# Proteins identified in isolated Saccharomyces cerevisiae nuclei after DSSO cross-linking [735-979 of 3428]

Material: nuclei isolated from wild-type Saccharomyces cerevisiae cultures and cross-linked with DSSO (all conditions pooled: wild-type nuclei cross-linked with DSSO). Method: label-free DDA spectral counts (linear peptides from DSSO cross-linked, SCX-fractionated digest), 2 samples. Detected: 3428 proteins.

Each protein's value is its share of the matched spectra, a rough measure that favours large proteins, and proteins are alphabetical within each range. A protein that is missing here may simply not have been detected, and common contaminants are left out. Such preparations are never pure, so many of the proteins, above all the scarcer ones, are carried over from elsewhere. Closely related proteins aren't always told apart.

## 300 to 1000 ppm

| gene name | protein name |
| --- | --- |
| ABF1 | ARS-binding factor 1 |
| ADE13 | Adenylosuccinate lyase |
| ADE4 | Amidophosphoribosyltransferase |
| ADH3 | Alcohol dehydrogenase 3, mitochondrial |
| ADH6 | NADP-dependent alcohol dehydrogenase 6 |
| ALG2 | Alpha-1,3/1,6-mannosyltransferase ALG2 |
| ARA1 | D-arabinose dehydrogenase [NAD(P)+] heavy chain |
| ARP4 | Actin-related protein 4 |
| ARP8 | Actin-like protein ARP8 |
| ASM4 | Nucleoporin ASM4 |
| ATP3 | ATP synthase subunit gamma, mitochondrial |
| BAP3 | Valine amino-acid permease |
| BAT2 | Branched-chain-amino-acid aminotransferase, cytosolic |
| BNI1 | Protein BNI1 |
| BRN1 | Condensin complex subunit 2 |
| CAR2 | Ornithine aminotransferase |
| CCP1 | Cytochrome c peroxidase, mitochondrial |
| CCT5 | T-complex protein 1 subunit epsilon |
| COQ8 | Atypical kinase COQ8, mitochondrial |
| COX4 | Cytochrome c oxidase subunit 4, mitochondrial |
| CPR1 | Peptidyl-prolyl cis-trans isomerase |
| CPS1 | Carboxypeptidase S |
| CSR1 | Phosphatidylinositol transfer protein CSR1 |
| DBP6 | ATP-dependent RNA helicase DBP6 |
| DHR2 | Probable ATP-dependent RNA helicase DHR2 |
| EAF3 | Chromatin modification-related protein EAF3 |
| EIS1 | Eisosome protein 1 |
| ELP2 | Elongator complex protein 2 |
| ENA2 | Sodium/potassium exporting P-type ATPase 2 |
| ENP1 | Essential nuclear protein 1 |
| ERG27 | 3-keto-steroid reductase ERG27 |
| ERV25 | Endoplasmic reticulum vesicle protein 25 |
| FRA1 | Putative Xaa-Pro aminopeptidase FRA1 |
| GDA1 | Guanosine-diphosphatase |
| GDH1 | NADP-specific glutamate dehydrogenase 1 |
| GDI1 | Rab GDP-dissociation inhibitor |
| GFA1 | Glutamine--fructose-6-phosphate aminotransferase [isomerizing] |
| GLY1 | Low specificity L-threonine aldolase |
| GPP1 | Glycerol-1-phosphate phosphohydrolase 1 |
| HHO1 | Histone H1 |
| HOC1 | Putative glycosyltransferase HOC1 |
| HPR1 | THO complex subunit HPR1 |
| IDH2 | Isocitrate dehydrogenase [NAD] subunit 2, mitochondrial |
| IES2 | Ino eighty subunit 2 |
| IOC2 | ISWI one complex protein 2 |
| IRA2 | Inhibitory regulator protein IRA2 |
| JIP5 | WD repeat-containing protein JIP5 |
| KEX1 | Pheromone-processing carboxypeptidase KEX1 |
| KIN2 | Serine/threonine-protein kinase KIN2 |
| KOG1 | Target of rapamycin complex 1 subunit KOG1 |
| KRE6 | Beta-glucan synthesis-associated protein KRE6 |
| KRR1 | KRR1 small subunit processome component |
| KTR4 | Probable mannosyltransferase KTR4 |
| LCB4 | Sphingoid long chain base kinase 4 |
| LCP5 | U3 small nucleolar ribonucleoprotein protein LCP5 |
| LEO1 | RNA polymerase-associated protein LEO1 |
| LIA1 | Deoxyhypusine hydroxylase |
| MCR1 | NADH-cytochrome b5 reductase 2 |
| MDH3 | Malate dehydrogenase, peroxisomal |
| MDL2 | ATP-dependent permease MDL2, mitochondrial |
| MEF1 | Elongation factor G, mitochondrial |
| MES1 | Methionine--tRNA ligase, cytoplasmic |
| MGR1 | Mitochondrial inner membrane i-AAA protease supercomplex subunit MGR1 |
| MHP1 | MAP-homologous protein 1 |
| MNS1 | Endoplasmic reticulum mannosyl-oligosaccharide 1,2-alpha-mannosidase |
| MRP51 | Small ribosomal subunit protein bS1m |
| MRPL22 | Large ribosomal subunit protein uL22m |
| NCL1 | Multisite-specific tRNA:(cytosine-C(5))-methyltransferase |
| NDE1 | External NADH-ubiquinone oxidoreductase 1, mitochondrial |
| NMA1 | Nicotinamide/nicotinic acid mononucleotide adenylyltransferase 1 |
| NPL6 | Chromatin structure-remodeling complex subunit RSC7 |
| NUG1 | Nuclear GTP-binding protein NUG1 |
| NUP133 | Nucleoporin NUP133 |
| NUP145 | Nucleoporin NUP145 |
| NUP192 | Nucleoporin NUP192 |
| OSM1 | Fumarate reductase 2 |
| PCS60 | Oxalate--CoA ligase |
| PDX1 | Pyruvate dehydrogenase complex protein X component, mitochondrial |
| PMR1 | Calcium-transporting ATPase 1 |
| PMT6 | Dolichyl-phosphate-mannose--protein mannosyltransferase 6 |
| PNO1 | Pre-rRNA-processing protein PNO1 |
| POM34 | Nucleoporin POM34 |
| PRE10 | Probable proteasome subunit alpha type-7 |
| PRP21 | Pre-mRNA-splicing factor PRP21 |
| PTC5 | [Pyruvate dehydrogenase [acetyl-transferring]]-phosphatase 1, mitochondrial |
| PTR2 | Peptide transporter PTR2 |
| PXR1 | Protein PXR1 |
| RCO1 | Transcriptional regulatory protein RCO1 |
| RFC4 | Replication factor C subunit 4 |
| RPC19 | DNA-directed RNA polymerases I and III subunit RPAC2 |
| RPC37 | DNA-directed RNA polymerase III subunit RPC5 |
| RPL33B | Large ribosomal subunit protein eL33B |
| RPL34B | Large ribosomal subunit protein eL34B |
| RPL43B | Large ribosomal subunit protein eL43B |
| RPN12 | 26S proteasome regulatory subunit RPN12 |
| RPN6 | 26S proteasome regulatory subunit RPN6 |
| RPO41 | DNA-directed RNA polymerase, mitochondrial |
| RPS13 | Small ribosomal subunit protein uS15 |
| RPS20 | Small ribosomal subunit protein uS10 |
| RRP14 | Ribosomal RNA-processing protein 14 |
| RSC3 | Chromatin structure-remodeling complex protein RSC3 |
| RSC30 | Chromatin structure-remodeling complex protein RSC30 |
| RSM24 | Small ribosomal subunit protein mS35 |
| SAM50 | Sorting assembly machinery 50 kDa subunit |
| SAS10 | Something about silencing protein 10 |
| SCL1 | Proteasome subunit alpha type-1 |
| SDS3 | Transcriptional regulatory protein SDS3 |
| SEC3 | Exocyst complex component SEC3 |
| SEC65 | Signal recognition particle subunit SEC65 |
| SEC8 | Exocyst complex component SEC8 |
| SFH5 | Phosphatidylinositol transfer protein SFH5 |
| SHR3 | Secretory component protein SHR3 |
| SIS1 | Protein SIS1 |
| SKI2 | Antiviral helicase SKI2 |
| SMC2 | Structural maintenance of chromosomes protein 2 |
| SMC5 | Structural maintenance of chromosomes protein 5 |
| SMI1 | Cell wall assembly regulator SMI1 |
| SPE3 | Spermidine synthase SPE3 |
| SPN1 | Transcription factor SPN1 |
| SPT20 | SAGA complex subunit SPT20 |
| SPT5 | Transcription elongation factor SPT5 |
| SRP40 | Suppressor protein SRP40 |
| SRP72 | Signal recognition particle subunit SRP72 |
| SWH1 | Oxysterol-binding protein homolog 1 |
| TAF6 | SAGA complex/transcription factor TFIID complex subunit TAF6 |
| TAF8 | Transcription initiation factor TFIID subunit 8 |
| TCD1 | tRNA threonylcarbamoyladenosine dehydratase 1 |
| TFG1 | Transcription initiation factor IIF subunit alpha |
| TOM22 | Mitochondrial import receptor subunit TOM22 |
| TRM1 | tRNA (guanine(26)-N(2))-dimethyltransferase, mitochondrial |
| TRP5 | Tryptophan synthase |
| TSA1 | Peroxiredoxin TSA1 |
| TYS1 | Tyrosine--tRNA ligase, cytoplasmic |
| UBP6 | Ubiquitin carboxyl-terminal hydrolase 6 |
| UTP11 | U3 small nucleolar RNA-associated protein 11 |
| UTP23 | rRNA-processing protein UTP23 |
| VMA13 | V-type proton ATPase subunit H |
| VMA5 | V-type proton ATPase subunit C |
| YBR056W | Uncharacterized glycosyl hydrolase YBR056W |
| YCK2 | Casein kinase I homolog 2 |
| YJU3 | Monoglyceride lipase |
| YMR295C | Uncharacterized protein YMR295C |
| YNL115C | Uncharacterized vacuolar membrane protein YNL115C |
| YRA1 | RNA annealing protein YRA1 |
| YRB1 | Ran-specific GTPase-activating protein 1 |
| YRF1-3 | Y' element ATP-dependent helicase protein 1 copy 3 |
| YSH1 | Endoribonuclease YSH1 |
| ZRC1 | Vacuolar zinc transporter ZRC1 |

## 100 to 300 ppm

| symbol | description |
| --- | --- |
| ADA2 | SAGA complex subunit ADA2 |
| ADE17 | Bifunctional purine biosynthesis protein ADE17 |
| AIR1 | Protein AIR1 |
| AMD1 | AMP deaminase |
| APE2 | Aminopeptidase 2, mitochondrial |
| ARH1 | Probable NADPH:adrenodoxin oxidoreductase, mitochondrial |
| BUD20 | Bud site selection protein 20 |
| BUL2 | Ubiquitin ligase-binding protein BUL2 |
| CAJ1 | Protein CAJ1 |
| CCT6 | T-complex protein 1 subunit zeta |
| CDC28 | Cyclin-dependent kinase 1 |
| CPA2 | Carbamoyl phosphate synthase arginine-specific large chain |
| CRN1 | Coronin-like protein |
| CTK1 | CTD kinase subunit alpha |
| CYT1 | Cytochrome c1, heme protein, mitochondrial |
| DAK1 | Dihydroxyacetone kinase 1 |
| DBP5 | ATP-dependent RNA helicase DBP5 |
| DED81 | Asparagine--tRNA ligase, cytoplasmic |
| DIP5 | Dicarboxylic amino acid permease |
| DYN1 | Dynein heavy chain, cytoplasmic |
| EDE1 | EH domain-containing and endocytosis protein 1 |
| EMP70 | Transmembrane 9 superfamily member 1 |
| ETR1 | Enoyl-[acyl-carrier-protein] reductase, mitochondrial |
| FAA3 | Long-chain-fatty-acid--CoA ligase 3 |
| FRS2 | Phenylalanine--tRNA ligase alpha subunit |
| GCN3 | Translation initiation factor eIF2B subunit alpha |
| GPD2 | Glycerol-3-phosphate dehydrogenase [NAD(+)] 2, mitochondrial |
| GVP36 | Protein GVP36 |
| HAP1 | Heme-responsive zinc finger transcription factor HAP1 |
| HEH2 | Inner nuclear membrane protein HEH2 |
| HOM6 | Homoserine dehydrogenase |
| ICP55 | Intermediate cleaving peptidase 55 |
| IDH1 | Isocitrate dehydrogenase [NAD] subunit 1, mitochondrial |
| KEL1 | Kelch repeat-containing protein 1 |
| LHP1 | La protein homolog |
| LOC1 | 60S ribosomal subunit assembly/export protein LOC1 |
| MAP2 | Methionine aminopeptidase 2 |
| MIC60 | MICOS complex subunit MIC60 |
| MRC1 | Mediator of replication checkpoint protein 1 |
| MRPL20 | Large ribosomal subunit protein mL58 |
| MRPL35 | Large ribosomal subunit protein mL38 |
| MRPL8 | Large ribosomal subunit protein bL17m |
| NDI1 | Rotenone-insensitive NADH-ubiquinone oxidoreductase, mitochondrial |
| NEO1 | Phospholipid-transporting ATPase NEO1 |
| NOP53 | Ribosome biogenesis protein NOP53 |
| NOP8 | 60S ribosome subunit biogenesis protein NOP8 |
| NSP1 | Nucleoporin NSP1 |
| NST1 | Stress response protein NST1 |
| NUC1 | Mitochondrial nuclease |
| OCH1 | Initiation-specific alpha-1,6-mannosyltransferase |
| OSH6 | Oxysterol-binding protein homolog 6 |
| PAA1 | Polyamine N-acetyltransferase 1 |
| PDR1 | Transcription factor PDR1 |
| PRD1 | Saccharolysin |
| QCR7 | Cytochrome b-c1 complex subunit 7, mitochondrial |
| RBG2 | Ribosome-interacting GTPase 2 |
| REP1 | Partitioning protein REP1 |
| REP2 | Partitioning protein REP2 |
| RFC2 | Replication factor C subunit 2 |
| RGR1 | Mediator of RNA polymerase II transcription subunit 14 |
| RHO1 | GTP-binding protein RHO1 |
| RIM1 | Single-stranded DNA-binding protein RIM1, mitochondrial |
| RIO2 | Serine/threonine-protein kinase RIO2 |
| RPB5 | DNA-directed RNA polymerases I, II, and III subunit RPABC1 |
| RPL16A | Large ribosomal subunit protein uL13A |
| RPL21A | Large ribosomal subunit protein eL21A |
| RPN10 | 26S proteasome regulatory subunit RPN10 |
| RRM3 | ATP-dependent DNA helicase RRM3 |
| RSM22 | Ribosome assembly protein RSM22, mitochondrial |
| SCS7 | Ceramide very long chain fatty acid hydroxylase SCS7 |
| SEC13 | Protein transport protein SEC13 |
| SEC7 | ADP-ribosylation factor guanine nucleotide-exchange factor SEC7 |
| SIL1 | Nucleotide exchange factor SIL1 |
| SMC6 | Structural maintenance of chromosomes protein 6 |
| SPB4 | ATP-dependent rRNA helicase SPB4 |
| SRC1 | Inner nuclear membrane protein SRC1 |
| SRP14 | Signal recognition particle subunit SRP14 |
| SSZ1 | Ribosome-associated complex subunit SSZ1 |
| SUP45 | Eukaryotic peptide chain release factor subunit 1 |
| TCD2 | tRNA threonylcarbamoyladenosine dehydratase 2 |
| TFB1 | General transcription and DNA repair factor IIH subunit TFB1 |
| TOM40 | Mitochondrial import receptor subunit TOM40 |
| UTP18 | U3 small nucleolar RNA-associated protein 18 |
| VNX1 | Low affinity vacuolar monovalent cation/H(+) antiporter |
| VPS4 | Vacuolar protein sorting-associated protein 4 |
| WTM2 | Transcriptional modulator WTM2 |
| YCK1 | Casein kinase I homolog 1 |
| YCK3 | Casein kinase I homolog 3 |
| YCR016W | Uncharacterized protein YCR016W |
| YCR061W | Uncharacterized membrane protein YCR061W |
| YGL140C | Uncharacterized membrane protein YGL140C |
| YGR054W | Eukaryotic translation initiation factor 2A |
| YKR018C | IML2-like protein YKR018C |
| YMR102C | WD repeat-containing protein YMR102C |
| YPK9 | Vacuolar cation-transporting ATPase YPK9 |
| YRF1-5 | Y' element ATP-dependent helicase protein 1 copy 5 |
| YSP2 | Membrane-anchored lipid-binding protein YSP2 |